Pseudomonas phage phiKZ PHIKZ043 (Q8SDB9)

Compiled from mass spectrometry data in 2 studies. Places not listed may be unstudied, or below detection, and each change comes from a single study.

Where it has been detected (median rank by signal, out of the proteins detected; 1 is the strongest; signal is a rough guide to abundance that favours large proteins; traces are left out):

  cultured cells (Pseudomonas aeruginosa with Pseudomonas phage phiKZ) — no. 960 of 3000 (2 studies, 760 to 1200)

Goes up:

  Pseudomonas aeruginosa cells grown in culture; phiKZ infection (5 min) vs uninfected, without Juk: 8× (n=3)

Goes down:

  Pseudomonas aeruginosa cells grown in culture; Juk-expressing vs Juk-lacking cells, both infected with phiKZ for 5 min: 4.4× (n=3)